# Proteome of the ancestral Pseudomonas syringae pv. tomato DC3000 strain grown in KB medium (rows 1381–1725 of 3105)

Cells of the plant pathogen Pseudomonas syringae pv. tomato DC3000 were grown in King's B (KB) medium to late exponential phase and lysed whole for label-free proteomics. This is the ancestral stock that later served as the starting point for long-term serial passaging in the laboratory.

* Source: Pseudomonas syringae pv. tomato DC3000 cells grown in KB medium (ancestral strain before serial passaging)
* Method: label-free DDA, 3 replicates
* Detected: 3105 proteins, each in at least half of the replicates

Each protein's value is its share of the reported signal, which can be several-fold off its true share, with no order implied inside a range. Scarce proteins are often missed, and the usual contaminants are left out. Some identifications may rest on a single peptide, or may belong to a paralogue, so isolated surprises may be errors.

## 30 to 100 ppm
Alginate biosynthesis protein AlgF (algF); N-succinylglutamate 5-semialdehyde dehydrogenase (astD); Betaine aldehyde dehydrogenase (betB); Multifunctional CCA protein (cca); Protein-glutamate methylesterase/protein-glutamine glutaminase 3 (cheB3); Copper resistance protein A homolog (copA); Cyanate hydratase (cynS); Sulfate adenylyltransferase subunit 2 (cysD); 1-deoxy-D-xylulose 5-phosphate reductoisomerase (dxr); 1-deoxy-D-xylulose-5-phosphate synthase (dxs); Iron-sulfur cluster insertion protein ErpA (erpA); Methionyl-tRNA formyltransferase (fmt); GTP cyclohydrolase 1 2 (folE2); Malate synthase G 2 (glcB2); Glutamine--fructose-6-phosphate aminotransferase [isomerizing] (glmS); Bifunctional uridylyltransferase/uridylyl-removing enzyme (glnD); Bifunctional glutamine synthetase adenylyltransferase/adenylyl-removing enzyme (glnE); Hydroxyacylglutathione hydrolase (gloB); Co-chaperone protein HscB homolog (hscB).
33 kDa chaperonin (hslO); Imidazolonepropionase (hutI); Alkaline proteinase inhibitor (inh); LexA repressor 1 (lexA1); DNA ligase (ligA); Lipoprotein-releasing system ATP-binding protein LolD (lolD); UDP-3-O-acylglucosamine N-acyltransferase (lpxD); UDP-2,3-diacylglucosamine hydrolase (lpxH); Methionine import ATP-binding protein MetN 2 (metN2); tRNA-specific 2-thiouridylase MnmA (mnmA); Transcriptional regulator MraZ (mraZ); Methylthioribose-1-phosphate isomerase (mtnA); Acireductone dioxygenase (mtnD); UDP-N-acetylmuramoylalanine--D-glutamate ligase (murD); DNA mismatch repair protein MutS (mutS); NAD kinase (nadK); NAD-capped RNA hydrolase NudC (nudC); Glucans biosynthesis protein D (opgD); Protein-L-isoaspartate O-methyltransferase (pcm).
Pyridoxine/pyridoxamine 5'-phosphate oxidase (pdxH); Pyridoxine 5'-phosphate synthase (pdxJ); Phenylalanine--tRNA ligase alpha subunit (pheS); Phenylalanine--tRNA ligase beta subunit (pheT); Pyrroloquinoline-quinone synthase (pqqC); Methyl-accepting chemotaxis protein PscA (pscA); PSPTOA0014; PSPTOA0061; PSPTO_0073; Acetyl-CoA hydrolase/transferase C-terminal domain-containing protein (PSPTO_0107); PSPTO_0113; ISPsy8, transposase OrfA (PSPTO_0123); PSPTO_0129; DUF1161 domain-containing protein (PSPTO_0154); 4,5-dioxygenase (PSPTO_0163); HAD-superfamily hydrolase (PSPTO_0221); PSPTO_0225; Prevent-host-death family protein (PSPTO_0240); Pyridine nucleotide-disulfide oxidoreductase family protein (PSPTO_0254).
Uncharacterized protein (PSPTO_0297); Adenylate cyclase (PSPTO_0322); Antitoxin (PSPTO_0337); PSPTO_0344; PSPTO_0346; PSPTO_0352; MAPEG family protein (PSPTO_0380); PSPTO_0386; L-threonine aldolase (PSPTO_0410); Ferredoxin (PSPTO_0416); PSPTO_0428; PSPTO_0437; Methyl-accepting chemotaxis protein (PSPTO_0466); Pyrroloquinoline quinone biosynthesis protein PqqE (PSPTO_0499); 3-methylmercaptopropionyl-CoA dehydrogenase (PSPTO_0506); Conserved domain protein (PSPTO_0612); Inositol monophosphatase family protein (PSPTO_0659); Autotransporter, putative (PSPTO_0714); DNA-binding protein (PSPTO_0716).
DedA family protein (PSPTO_0724); Acetyltransferase, GNAT family (PSPTO_0725); MORN repeat family protein (PSPTO_0733); Thiolase family protein (PSPTO_0744); Conserved domain protein (PSPTO_0751); Zinc-type alcohol dehydrogenase-like protein (PSPTO_0754); Type IV pilus biogenesis protein (PSPTO_0816); Amidinotransferase family protein (PSPTO_0873); PSPTO_0911; Methyl-accepting chemotaxis protein, putative (PSPTO_0916); PSPTO_0925; PSPTO_0926; HAD-superfamily hydrolase (PSPTO_0939); DUF4124 domain-containing protein (PSPTO_0980); PSPTO_0982; Chromosome partitioning protein ParA (PSPTO_0988); PSPTO_1005; PSPTO_1032; Glycosyl transferase, group 2 family protein (PSPTO_1071).
Oxidoreductase, short chain dehydrogenase/reductase family (PSPTO_1119); Uncharacterized protein (PSPTO_1132); Phospholipid/glycerol acyltransferase domain-containing protein (PSPTO_1140); PSPTO_1148; PSPTO_1169; Oxidoreductase, FAD/FMN-binding protein (PSPTO_1173); Oxidoreductase, short chain dehydrogenase/reductase family (PSPTO_1223); SnoaL-like domain-containing protein (PSPTO_1261); DNA polymerase III subunit chi (PSPTO_1269); PSPTO_1270; Lipopolysaccharide export system permease protein LptF (PSPTO_1272); DUF5064 family protein (PSPTO_1281); PSPTO_1289; Cytoplasmic protein (PSPTO_1303); Oxidoreductase, zinc-binding protein (PSPTO_1337); Cupin domain-containing protein (PSPTO_1344); PSPTO_1345; DUF1460 domain-containing protein (PSPTO_1409); PSPTO_1416.
Glycine zipper 2TM domain-containing protein (PSPTO_1417); PSPTO_1420; Rrf2 family protein (PSPTO_1422); PSPTO_1432; Glycosyl hydrolase-like 10 domain-containing protein (PSPTO_1451); NGG1p interacting factor NIF3 (PSPTO_1460); MutT/nudix family protein (PSPTO_1464); Lipoprotein, putative (PSPTO_1504); Uncharacterized protein (PSPTO_1521); rRNA large subunit methyltransferase A, putative (PSPTO_1522); tRNA threonylcarbamoyladenosine dehydratase (PSPTO_1525); PSPTO_1527; Lipoprotein, putative (PSPTO_1589); Ribonuclease BN, putative (PSPTO_1597); PSPTO_1602; Lipoprotein (PSPTO_1607); Uncharacterized protein (PSPTO_1619); PSPTO_1644; Lipoprotein, putative (PSPTO_1689).
PSPTO_1691; PSPTO_1709; PSPTO_1711; DSBA-like thioredoxin domain-containing protein (PSPTO_1735); Hydrolase, Atz/Trz family (PSPTO_1743); PSPTO_1756; Segregation and condensation protein B (PSPTO_1813); Arginine ABC transporter permease protein ArtM (PSPTO_1828); Uncharacterized protein (PSPTO_1851); Transcriptional regulator, LysR family (PSPTO_1879); Aldehyde dehydrogenase family protein (PSPTO_1881); 3-oxoacyl-(Acyl-carrier-protein) synthase III, putative (PSPTO_1916); Glycosyl transferase, group 2 family protein (PSPTO_1918); Pilus assembly protein PilZ (PSPTO_1923); PSPTO_1933; PSPTO_1939; PSPTO_1945; Flagellar FliJ protein (PSPTO_1962); PSPTO_1984.
Antitoxin (PSPTO_2000); Circularly permuted ATP-grasp type 2 domain-containing protein (PSPTO_2059); EthD domain-containing protein (PSPTO_2068); PSPTO_2101; PSPTO_2109; Uncharacterized protein (PSPTO_2122); PSPTO_2135; PSPTO_2136; High-affinity zinc uptake system protein ZnuA (PSPTO_2141); Pyoverdine sidechain peptide synthetase I, epsilon-Lys module (PSPTO_2147); TonB-dependent siderophore receptor, putative (PSPTO_2151); 4-hydroxybenzoyl-CoA thioesterase domain protein (PSPTO_2216); DUF4892 domain-containing protein (PSPTO_2220); PSPTO_2245; PSPTO_2295; Glutaredoxin family protein (PSPTO_2336); PSPTO_2348; Lipoprotein, putative (PSPTO_2350); Uncharacterized protein (PSPTO_2360).
PSPTO_2362; PSPTO_2368; Radical SAM domain protein (PSPTO_2394); Rrf2 family transcriptional regulator (PSPTO_2406); Methyl-accepting chemotaxis protein (PSPTO_2448); Methyl-accepting chemotaxis protein (PSPTO_2472); Periplasmic substrate-binding protein (PSPTO_2473); Methyl-accepting chemotaxis protein (PSPTO_2511); Bacterial extracellular solute-binding domain protein (PSPTO_2518); Membrane protein, TerC family (PSPTO_2532); PSPTO_2559; DNA-binding protein (PSPTO_2581); CBS domain protein (PSPTO_2620); Spermidine/putrescine ABC transporter, periplasmic spermidine/putrescine-binding protein, putative (PSPTO_2667); Amino acid synthesis family protein (PSPTO_2675); Oxidoreductase, short chain dehydrogenase/reductase family (PSPTO_2677); Oxidoreductase, zinc-binding protein (PSPTO_2697); PSPTO_2733; Maltokinase (PSPTO_2761).
Transcriptional regulator, IclR family (PSPTO_2780); D-serine dehydratase-like domain-containing protein (PSPTO_2781); D-2-hydroxyglutarate dehydrogenase (PSPTO_2805); ABC transporter, permease protein, putative (PSPTO_2876); Glutamine ABC transporter, periplasmic amino acid-binding protein (PSPTO_2912); Transcriptional regulator, MarR family (PSPTO_2945); Twitching motility protein (PSPTO_3033); Transcriptional regulator, LysR family (PSPTO_3040); Glycine betaine ABC transporter, periplasmic glycine betaine-binding protein (PSPTO_3058); Transcriptional regulator, TetR family (PSPTO_3069); Glutamine/glutamate ABC transporter, periplasmic glutamine/glutamate-binding protein (PSPTO_3082); Methyl-accepting chemotaxis protein (PSPTO_3098); DUF4946 domain-containing protein (PSPTO_3105); Neutral metalloproteinase (PSPTO_3176); Knr4/Smi1-like domain-containing protein (PSPTO_3226); Peptidase, U32 family (PSPTO_3259); Lipoprotein (PSPTO_3271); Phospholipase/carboxylesterase family protein (PSPTO_3306); PSPTO_3307.
Transcriptional regulator, TetR family (PSPTO_3319); Replication-associated recombination protein A (PSPTO_3347); Type II and III secretion system family protein (PSPTO_3363); PSPTO_3376; Methyl-accepting chemotaxis protein (PSPTO_3379); DUF1778 domain-containing protein (PSPTO_3387); Uncharacterized protein (PSPTO_3402); TonB-dependent siderophore receptor (PSPTO_3462); PSPTO_3463; Uncharacterized protein (PSPTO_3477); IolH protein (PSPTO_3493); PSPTO_3496; IolC protein (PSPTO_3500); Alginate biosynthesis protein AlgA (PSPTO_3530); PSPTO_3564; Xanthine dehydrogenase, N-terminal subunit (PSPTO_3660); Methyl-accepting chemotaxis protein (PSPTO_3699); 3-hydroxyisobutyryl-CoA hydrolase (PSPTO_3705); Uncharacterized protein (PSPTO_3709).
ABC transporter, periplasmic substrate-binding protein (PSPTO_3717); Amidohydrolase-related domain-containing protein (PSPTO_3758); MoxR protein, putative (PSPTO_3759); PSPTO_3766; Membrane protein, putative (PSPTO_3777); DUF1285 domain-containing protein (PSPTO_3820); Dehydrogenase (PSPTO_3858); Transcriptional regulator, MarR family (PSPTO_3861); Conserved domain protein (PSPTO_3889); CAIB/BAIF family protein (PSPTO_3894); DUF748 domain-containing protein (PSPTO_3903); UPF0260 protein PSPTO_3918 (PSPTO_3918); YcgL domain-containing protein PSPTO_3921 (PSPTO_3921); Lipoprotein, putative (PSPTO_3989); Phosphatidylglycerol lysyltransferase (PSPTO_3991); DNA-binding response regulator, LuxR family (PSPTO_4027); PSPTO_4059; N-acetyltransferase (PSPTO_4092); PSPTO_4095.
Collagen-like protein (PSPTO_4124); Iron-sulfur cluster-binding protein (PSPTO_4148); Sodium-type flagellar protein MotY, putative (PSPTO_4156); Amino acid ABC transporter, ATP-binding protein (PSPTO_4174); DUF2132 domain-containing protein (PSPTO_4195); Glycine cleavage T-protein (PSPTO_4228); PSPTO_4308; PSPTO_4310; PSPTO_4314; cyclic-guanylate-specific phosphodiesterase (PSPTO_4365); histidine kinase (PSPTO_4395); 8-oxo-dGTP diphosphatase (PSPTO_4397); PSPTO_4423; Mce-related protein (PSPTO_4445); Intermembrane phospholipid transport system ATP-binding protein MlaF (PSPTO_4447); Nucleotide-binding protein PSPTO_4456 (PSPTO_4456); PSPTO_4463; PSPTO_4468; DUF748 domain-containing protein (PSPTO_4482).
PSPTO_4488; PSPTO_4493; Methyl-accepting chemotaxis protein (PSPTO_4624); Cyclic diguanosine monophosphate-binding protein (PSPTO_4639); HEPN AbiJ-N-terminal domain-containing protein (PSPTO_4754); Protein kinase domain-containing protein (PSPTO_4761); DUF4062 domain-containing protein (PSPTO_4772); HopAJ2 protein (PSPTO_4817); UPF0250 protein PSPTO_4820 (PSPTO_4820); PSPTO_4822; histidine kinase (PSPTO_4868); Precorrin-6x reductase, putative (PSPTO_4880); PSPTO_4893; PSPTO_4923; PSPTO_4929; PSPTO_4947; PSPTO_4952; Phosphoserine phosphatase (PSPTO_4957); Lipoprotein, putative (PSPTO_4974).
PSPTO_4978; PSPTO_5003; PSPTO_5007; Sodium/proline symporter (PSPTO_5016); Bifunctional protein PutA (PSPTO_5017); PSPTO_5031; PSPTO_5084; FAD-binding domain-containing protein (PSPTO_5104); SPOR domain-containing protein (PSPTO_5139); Polyhydroxyalkanoic acid system protein (PSPTO_5149); PSPTO_5151; Methyl-accepting chemotaxis protein (PSPTO_5159); PSPTO_5165; Lipoprotein, putative (PSPTO_5169); PSPTO_5172; PSPTO_5221; Uncharacterized protein (PSPTO_5257); Sco1/SenC family protein (PSPTO_5259); PSPTO_5263.
PSPTO_5268; Formimidoylglutamase, putative (PSPTO_5278); Aminotransferase, class III (PSPTO_5308); PSPTO_5396; HTH-type transcriptional regulatory protein TyrR (PSPTO_5399); Oxidoreductase, molybdopterin-binding protein (PSPTO_5407); Rhs family protein (PSPTO_5438); DUF3299 domain-containing protein (PSPTO_5491); PSPTO_5501; Acetyltransferase, GNAT family (PSPTO_5507); DUF3617 domain-containing protein (PSPTO_5529); Methyl-accepting chemotaxis protein (PSPTO_5554); ParA family protein (PSPTO_5608); PSPTO5621 (PSPTO_5621); Uncharacterized protein (PSPTO_5641); Uncharacterized protein (PSPTO_B0034); Uncharacterized protein (PSPTO_B0047); Dihydroorotate dehydrogenase (quinone) (pyrD); S-adenosylmethionine:tRNA ribosyltransferase-isomerase (queA).
NADPH-dependent 7-cyano-7-deazaguanine reductase (queF); D-ribose pyranase (rbsD); 3,4-dihydroxy-2-butanone 4-phosphate synthase (ribB); Ribosome maturation factor RimM (rimM); Ribosomal protein uS12 methylthiotransferase RimO (rimO); Ribosomal RNA large subunit methyltransferase H (rlmH); Ribosomal RNA large subunit methyltransferase K/L (rlmL); Ribosomal RNA small subunit methyltransferase B (rsmB); Ribosomal RNA small subunit methyltransferase J (rsmJ); FAD assembly factor SdhE (sdhE); SsrA-binding protein (smpB); S-adenosylmethionine decarboxylase proenzyme (speD); 5'-nucleotidase SurE (surE); tRNA(Ile)-lysidine synthase (tilS); tRNA/tmRNA (uracil-C(5))-methyltransferase (trmA); tRNA pseudouridine synthase D (truD); Threonylcarbamoyl-AMP synthase (tsaC); Sulfur carrier protein TusA (tusA); Urease subunit gamma (ureA).
Urease subunit alpha (ureC); UvrABC system protein C (uvrC); Exodeoxyribonuclease 7 large subunit (xseA).